# RPF1, Ribosome production factor 1, Homo sapiens (entries 1 to 207 of 414)

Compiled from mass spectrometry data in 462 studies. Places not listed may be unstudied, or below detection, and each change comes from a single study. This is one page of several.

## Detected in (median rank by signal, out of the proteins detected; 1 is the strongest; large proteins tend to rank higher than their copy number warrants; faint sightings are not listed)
- iPSC-derived endothelial cells — rank 1000 of 6700 (1 study)
- OV231 cells — rank 1300 of 7200 (1 study)
- PEO1 cells — rank 1300 of 6300 (1 study)
- D283 Med cells — rank 1700 of 9600 (1 study)
- cultured breast cell line — rank 1600 of 6900 (1 study)
- pancreatic cancer cells — rank 1500 of 6300 (3 studies, 750 to 2000)
- PSN1 cells — rank 1900 of 8900 (1 study)
- SK-MEL-147 cells — rank 1900 of 8000 (1 study)
- RCC4 cells — rank 1700 of 6300 (1 study)
- H460 cells — rank 1900 of 6500 (1 study)
- prostate cancer cells — rank 1800 of 5800 (2 studies, 990 to 2600)
- BE(2)-C cells — rank 2000 of 7400 (1 study)
- BLM cells — rank 2200 of 7700 (1 study)
- SEM cells — rank 2300 of 8100 (1 study)
- HCT116 cells — rank 2000 of 5700 (28 studies, middle half 1900 to 2400)
- Flp-In T-REx 293 cells — rank 2400 of 8300 (1 study)
- giant cell tumor of bone cells — rank 2300 of 7000 (1 study)
- OVCAR-3 cells — rank 2500 of 8700 (2 studies, 2000 to 3000)
- N/TERT-1 keratinocytes — rank 2300 of 6900 (1 study)
- Merkel cell carcinoma xenograft tumor (Homo sapiens with Mus musculus) — rank 2800 of 11000 (1 study)
- A549 cells (Homo sapiens with Influenza A virus) — rank 2600 of 8600 (1 study)
- KM12 cells — rank 2300 of 6700 (1 study)
- OE33 cells — rank 2100 of 5500 (1 study)
- RC-K8 cells — rank 2500 of 7800 (1 study)
- SK-MEL-28 cells — rank 3000 of 11000 (1 study)
- SW620 cells — rank 2300 of 6500 (3 studies, 2200 to 2300)
- K029A cells — rank 2300 of 6600 (1 study)
- KYSE-270 cells — rank 2600 of 8300 (1 study)
- HSC-6 cells — rank 1700 of 3200 (1 study)
- HT-1080 cells — rank 2700 of 8200 (3 studies, 2500 to 3200)
- SK-HEP-1 cells — rank 1800 of 3600 (1 study)
- RKO cells — rank 2500 of 7000 (5 studies, 2300 to 3400)
- LS180 cells — rank 3200 of 11000 (1 study)
- proximal tubular epithelial cells — rank 2500 of 6400 (1 study)
- A431 cells — rank 2800 of 8000 (2 studies, 2400 to 3100)
- MIA PaCa-2 cells — rank 2500 of 6500 (6 studies, 2100 to 4100)
- SK-MEL-239 cells — rank 2100 of 4700 (1 study)
- skin fibroblasts — rank 2700 of 7300 (2 studies, 2500 to 2900)
- EBC-1 cells — rank 2600 of 7100 (1 study)
- SK-N-BE(2) cells (Homo sapiens with Human alphaherpesvirus 3) — rank 2400 of 5600 (1 study)
- CD4+ T cells — rank 2800 of 7700 (2 studies, 1300 to 4300)
- SK-MEL-2 cells — rank 2600 of 6600 (1 study)
- KCNR cells — rank 3000 of 8700 (1 study)
- MEL202 R625G-DEG cells — rank 2900 of 7900 (1 study)
- embryonic stem cells — rank 2700 of 6900 (5 studies, 1600 to 4000)
- SK-N-BE(2) cells — rank 2400 of 5600 (1 study)
- MEG-01 cells — rank 2800 of 7300 (2 studies)
- bone marrow mesenchymal stem cells — rank 2800 of 7100 (1 study)
- Jurkat cells — rank 2700 of 6500 (9 studies, middle half 2500 to 3600)
- osteosarcoma cells — rank 2800 of 7100 (1 study)
- LUHMES cells — rank 2300 of 4700 (2 studies, 2100 to 2400)
- SK-N-BE(2)-C cells — rank 2300 of 4700 (1 study)
- NLF cells — rank 2000 of 3600 (1 study)
- cultured cancer cells — rank 3100 of 8300 (1 study)
- induced pluripotent stem cells — rank 3000 of 7800 (11 studies, middle half 2500 to 3500)
- Huh7 cells (Homo sapiens with Severe acute respiratory syndrome coronavirus 2) — rank 3000 of 7600 (1 study)
- iPSC-derived neurons — rank 3000 of 7500 (2 studies, 1500 to 4500)
- EGI-1 cells — rank 2600 of 5800 (1 study)
- 1321N1 cells — rank 3600 of 11000 (1 study)
- MV4-11 cells — rank 3100 of 7700 (2 studies, 2400 to 3700)
- RD cells — rank 3100 of 7700 (2 studies, 2500 to 3600)
- MOLM-13 cells — rank 3100 of 7600 (2 studies, 2200 to 4000)
- OV81.2 cells — rank 3000 of 7200 (1 study)
- JSQ-3 cells — rank 2000 of 3300 (1 study)
- HEK293T cells — rank 2900 of 6700 (22 studies, middle half 2500 to 3600)
- IMR-90 cells — rank 3100 of 7500 (1 study)
- VL-17A cells — rank 2800 of 6100 (1 study)
- HepG2 cells — rank 3000 of 7200 (15 studies, middle half 2800 to 3600)
- 293T cells — rank 3100 of 7600 (1 study)
- LP-1 cells — rank 3200 of 8100 (1 study)
- ERα-CALUX cells — rank 2500 of 4700 (1 study)
- blastocyst — rank 2700 of 5800 (1 study)
- HaCaT cells (Homo sapiens with Human alphaherpesvirus 1) — rank 2700 of 5800 (1 study)
- A549 cells — rank 3000 of 6900 (19 studies, middle half 2600 to 3800)
- MelJuSo cells — rank 3000 of 6700 (1 study)
- HEK293 cells — rank 3100 of 7100 (29 studies, middle half 2300 to 3600)
- SUM159PT cells — rank 2900 of 6400 (2 studies, 1900 to 3900)
- JHOC-5 cells — rank 3000 of 6900 (2 studies, 2800 to 3300)
- HMC3 cells — rank 3300 of 8100 (2 studies, 2300 to 4300)
- Hs 578T cells — rank 2800 of 5600 (2 studies, 2500 to 3100)
- MO3.13 cells — rank 2100 of 3200 (1 study)
- T-REx-293 cells — rank 3100 of 7100 (2 studies, 2900 to 3300)
- HaCaT cells — rank 3400 of 8400 (3 studies, 2800 to 3700)
- HCCLM3 cells — rank 2800 of 5800 (1 study)
- 293T cells (Homo sapiens with Severe acute respiratory syndrome coronavirus 2) — rank 3200 of 7600 (1 study)
- JeKo-1 cells — rank 2800 of 5500 (1 study)
- HL-60 cells — rank 2900 of 5700 (3 studies, 2600 to 3400)
- PANC-1 cells — rank 3400 of 8200 (2 studies, 2900 to 4000)
- Huh7 cells (Homo sapiens with MERS coronavirus) — rank 3100 of 6900 (1 study)
- TEX cells — rank 3100 of 6800 (1 study)
- SNU-C5 cells (Homo sapiens with Escherichia coli) — rank 3600 of 9100 (1 study)
- umbilical vein endothelial cells — rank 2900 of 5900 (2 studies, 1700 to 4100)
- LNCaP cells — rank 3100 of 6500 (4 studies, 2700 to 3600)
- U2OS cells — rank 3200 of 7000 (6 studies, 2500 to 3700)
- kidney tubular epithelial cells — rank 3700 of 9200 (1 study)
- gastric cancer cell lines — rank 3300 of 7500 (1 study)
- RH36 cells — rank 2500 of 4300 (1 study)
- neural progenitor cells — rank 3300 of 7500 (2 studies, 2600 to 4100)
- A673 cells — rank 3100 of 6300 (1 study)
- bone marrow plasma cells — rank 3000 of 5900 (1 study)
- skin tumor — rank 3100 of 6500 (1 study)
- SNU-C5 cells — rank 3500 of 8000 (1 study)
- MDA-MB-468 cells — rank 3700 of 8800 (2 studies, 2800 to 4500)
- SU.86.86 cells — rank 3500 of 7900 (1 study)
- QBI-293 cells — rank 3300 of 7000 (1 study)
- A2780 cells — rank 3400 of 7300 (3 studies, 2700 to 3800)
- Ramos cells — rank 3200 of 6700 (2 studies, 2900 to 3500)
- HMy2.C1R cells — rank 3500 of 7700 (1 study)
- lung adenocarcinoma cells — rank 3400 of 7100 (2 studies, 1700 to 5000)
- NBL-S cells — rank 2500 of 3900 (1 study)
- liver sinusoidal endothelial cells — rank 3300 of 6800 (1 study)
- trophectoderm-like cells — rank 3800 of 8600 (1 study)
- MCF7 cells — rank 3400 of 7000 (10 studies, middle half 3100 to 3600)
- T-ALL cells — rank 3500 of 7500 (1 study)
- naive pluripotent stem cells — rank 2700 of 4300 (1 study)
- OVCAR-8 cells — rank 3300 of 6600 (1 study)
- ES-2 cells — rank 2800 of 4800 (1 study)
- PLB-985 cells — rank 3100 of 5900 (1 study)
- VCaP cells — rank 3400 of 7100 (1 study)
- glioblastoma cells — rank 3500 of 7200 (1 study)
- CuFi-5 cells — rank 2500 of 3700 (1 study)
- BJ-5ta cells — rank 3300 of 6400 (1 study)
- T cells — rank 2600 of 4000 (1 study)
- MCF10A cells — rank 3500 of 7300 (4 studies, 3100 to 4000)
- OCI-AML2 cells — rank 3000 of 5200 (2 studies, 2100 to 3900)
- HAP1 cells — rank 3500 of 7100 (8 studies, middle half 2500 to 4100)
- UM-UC-3 cells — rank 3000 of 5200 (1 study)
- OPM-2 cells — rank 3800 of 8100 (1 study)
- colorectal cancer organoids — rank 3300 of 6300 (2 studies, 2700 to 4000)
- A375 cells — rank 3300 of 6100 (9 studies, middle half 2700 to 3700)
- A549-ACE2 cells (Homo sapiens with Severe acute respiratory syndrome coronavirus 2) — rank 3100 of 5400 (2 studies, 3000 to 3200)
- K562 cells — rank 3500 of 6900 (16 studies, middle half 2700 to 3900)
- Calu-3 cells — rank 3700 of 7400 (2 studies, 3600 to 3700)
- colon cancer cells — rank 3300 of 6100 (1 study)
- A549-ACE2 cells — rank 3100 of 5400 (2 studies, 3000 to 3200)
- DLD-1 cells — rank 3500 of 6600 (5 studies, 2200 to 3800)
- mesenchymal stem cells — rank 3500 of 6900 (2 studies, 2900 to 4100)
- MDA-MB-231 cells — rank 3300 of 5900 (14 studies, middle half 2500 to 3800)
- neuroblastoma cells — rank 2700 of 3800 (1 study)
- pancreatic stellate cells — rank 2800 of 4200 (1 study)
- HEL cells — rank 3200 of 5500 (1 study)
- THP-1 cells — rank 3400 of 6100 (6 studies, 2600 to 4000)
- astrocytes (Homo sapiens with Human immunodeficiency virus 1 with Severe acute respiratory syndrome coronavirus 2) — rank 3200 of 5600 (1 study)
- NCI-H1975 cells — rank 3900 of 7900 (1 study)
- MD55A3 cells — rank 3800 of 7700 (1 study)
- NALM-6 cells — rank 3900 of 8100 (1 study)
- A549-ACE2 cells (Homo sapiens with Severe acute respiratory syndrome-related coronavirus) — rank 3300 of 5700 (1 study)
- HT-29 cells — rank 3800 of 7500 (5 studies, 890 to 4700)
- NIH:OVCAR-3 cells — rank 3100 of 4900 (1 study)
- GAMG cells — rank 3600 of 7000 (2 studies, 3100 to 4200)
- SH-SY5Y cells — rank 3900 of 8000 (10 studies, middle half 2700 to 4300)
- astrocytes (Homo sapiens with Severe acute respiratory syndrome coronavirus 2) — rank 3300 of 5600 (1 study)
- A549 cells (Homo sapiens with Human adenovirus C serotype 5) — rank 3300 of 5600 (1 study)
- NCI-H23 cells — rank 3400 of 6100 (2 studies, 2000 to 4900)
- MAST109 cells — rank 4100 of 8700 (1 study)
- hESC-derived organoids — rank 3700 of 7200 (1 study)
- HSMM-C3 cells — rank 2800 of 4100 (1 study)
- NCI-H1568 cells — rank 3700 of 7200 (1 study)
- astrocytes — rank 3300 of 5600 (1 study)
- Huh7 cells — rank 3800 of 7400 (9 studies, middle half 2900 to 4300)
- osteoblasts — rank 3700 of 7100 (1 study)
- KG-1 cells — rank 3400 of 6000 (1 study)
- SIG-M5 cells — rank 3400 of 5800 (1 study)
- HEL92.1.7 cells — rank 3400 of 5800 (1 study)
- IGROV1 cells — rank 3200 of 5200 (1 study)
- kidney organoids — rank 2900 of 4200 (1 study)
- NCI-H660 cells — rank 4300 of 9500 (1 study)
- keratinocytes — rank 3100 of 4900 (1 study)
- SW480 cells — rank 3800 of 7200 (6 studies, 2400 to 4500)
- NCI-H2030 cells — rank 3300 of 5600 (2 studies, 2600 to 4100)
- RS4;11 cells — rank 3400 of 5800 (1 study)
- OCI-AML5 cells — rank 3400 of 5900 (1 study)
- LPS141 cells — rank 3700 of 6600 (1 study)
- brain endothelial cells — rank 4100 of 8500 (1 study)
- jejunal enteroids — rank 3700 of 6700 (1 study)
- KBM-7 cells — rank 3900 of 7500 (1 study)
- fibroblasts (Homo sapiens with Human betaherpesvirus 5) — rank 3800 of 6900 (1 study)
- DAOY cells — rank 3500 of 5900 (2 studies, 3400 to 3600)
- embryoid bodies — rank 3900 of 7200 (1 study)
- KMS-34 cells — rank 3100 of 4700 (1 study)
- A375R cells — rank 3400 of 5600 (1 study)
- HK-2 cells — rank 3100 of 4600 (2 studies, 3100 to 3200)
- NT2-D1 cells — rank 3300 of 5000 (1 study)
- THP-1 cells (Homo sapiens with Semliki Forest virus) — rank 3200 of 4900 (1 study)
- breast tumor — rank 3100 of 4600 (1 study)
- stem cell-derived cerebral organoids — rank 3500 of 5600 (1 study)
- foreskin fibroblasts — rank 3900 of 7200 (1 study)
- 22Rv1 cells — rank 3700 of 6200 (2 studies, 2800 to 4500)
- aortic endothelial cells — rank 4300 of 8600 (1 study)
- UT-7 cells — rank 3600 of 5900 (1 study)
- HBEC3-KT cells — rank 3200 of 4600 (1 study)
- SW1463 cells — rank 4400 of 8600 (1 study)
- OCI-Ly1 cells — rank 4200 of 7900 (1 study)
- A549 cells (Homo sapiens with Simian adenovirus Y25 with Severe acute respiratory syndrome coronavirus 2) — rank 3800 of 6400 (1 study)
- enteroids — rank 3800 of 6300 (1 study)
- U937 cells — rank 3700 of 5800 (5 studies, 2600 to 4000)
- fibroblasts — rank 4100 of 7300 (3 studies, 2400 to 5000)
- cholangiocytes — rank 4200 of 7500 (1 study)
- LS174T cells — rank 3700 of 6000 (1 study)
- WM239A cells — rank 4100 of 7200 (1 study)
- HUVEC — rank 4200 of 7500 (4 studies, 1100 to 4200)
- Calu-3 cells (Homo sapiens with Severe acute respiratory syndrome coronavirus 2) — rank 4200 of 7400 (3 studies, 3700 to 4400)
- HPNE cells — rank 3400 of 4900 (1 study)
- PC-3 cells — rank 4200 of 7500 (4 studies, 2600 to 5100)
- iPSC-derived cardiac cells — rank 4100 of 6800 (1 study)
- Kasumi-1 cells — rank 3800 of 5900 (1 study)
- Huh7 cells (Homo sapiens with SARS coronavirus) — rank 3900 of 6500 (1 study)